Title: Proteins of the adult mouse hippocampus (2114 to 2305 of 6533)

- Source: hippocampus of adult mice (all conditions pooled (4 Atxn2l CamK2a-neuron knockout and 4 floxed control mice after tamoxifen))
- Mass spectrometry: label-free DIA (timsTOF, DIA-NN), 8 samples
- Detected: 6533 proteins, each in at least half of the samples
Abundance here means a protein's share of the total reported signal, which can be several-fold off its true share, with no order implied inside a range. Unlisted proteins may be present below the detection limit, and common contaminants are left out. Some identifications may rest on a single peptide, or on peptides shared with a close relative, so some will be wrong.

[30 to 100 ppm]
Gene	Name	Matched species
ABCB6		
ABCD3		
ABCE1		
ACAD9		
ACOT13		
ACSL4		
ADO		
ADSL		
AFDN		
AGFG2		
AKAP7		
ALDH1A1		
ANK1		
ANKFY1		
AP1S2		
APLP2		
ARF1		
ARHGAP32		
ARHGAP39		
ARHGEF12		
ARHGEF2		
ARHGEF6		
ARHGEF9		
ARIH1		
ATP6V1G1		
ATPAF1		
ATRN		
BCAS2		
BCL2L13		
C11orf68		
CACNA1B		
CACNA1C		
CALD1		
CAMSAP1		
CAMSAP3		
CARMIL3		
CAT		
CCDC47		
CCDC92		
CCDC93		
CCM2		
CHERP		
CHID1		
CIT		
CLIC1		
CNOT1		
CNOT9		
COL4A1		
CPNE1		
CRAT		
CRTAC1		
CTNNBIP1		
CYB5R1		
CYGB		
DAB2IP		
DAG1		
DGKI		
DHDH		
DKC1		
DMXL1		
DOC2A		
DOCK7		
DTX3		
ECPAS		
EFR3A		
EIF3F		
EIF3M		
EIF4EBP2		
FAF1		
FAM171A1	Protein FAM171A1 isoform X2	Camelus bactrianus
FAM171A2	Family with sequence similarity 171 member A2	Macaca nemestrina
FAM3C		
FAM81A		
FBXO41		
FHL2		
FIBP		
GFRA2		
GGA3		
GNG11		
GNS		
GOLGA1		
GSPT1		
GTPBP1		
GUCY1A2		
HECTD4		
HIP1R		
HOPX		
HSCB		
HTT		
ILF2		
ILKAP		
ISYNA1		
ITGB1		
ITGB8		
KBTBD11		
KCND2		
KCNQ2		
KIFBP		
KTN1		
LARS2		
LCP1		
LIMD2		
LIN7B		
LNPK		
LRPAP1		
LRRC47		
LSM2		
LUC7L3		
MAEA		
MAP2K2		
MAP7D2		
MAP9		
MED28		
MEF2D		
MPP3		
MRPL15		
MTMR7		
MVP		
NAMPT		
NCBP1		
NCBP2		
NDEL1		
NEDD4L		
NEK7		
NHSL2		
NISCH		
NT5C2		
NT5C3A		
NUDT2		
OSTF1		
P4HA1		
PCDH10		
PDP1		
PFAS		
PIP4P2		
PLCXD3		
PPFIA4		
PPM1F		
PPM1G		
PPP1R12C		
PPP1R13B		
PPP6C		
PREX1		
PRKCI		
PSMD8		
PTPRJ		
RAB39B		
RALGAPA1		
RASGRF1		
REEP2		
REXO2		
RIMBP2		
RO60		
RRAS2		
SACS		
SART3		
SCAI		
SDHD		
SEC23IP		
SF3A2		
SHFL		
SLC25A25		
SLC25A27		
SNX16		
SORT1		
SRP14		
SRSF10		
SRSF4		
SS18L1		
STIM1		
STRN4		
STXBP5		
SUMO3		
SUPT16H		
TBCK		
TESC		
TMCO1		
TMEM11		
TMEM9B		
TPD52L1		
TRA2B		
TRAPPC5		
TRAPPC6B		
TRAPPC9		
TTC1		
UBA6		
UBL5		
UPRT		
VPS4B		
VPS53		
WFS1		
YLPM1		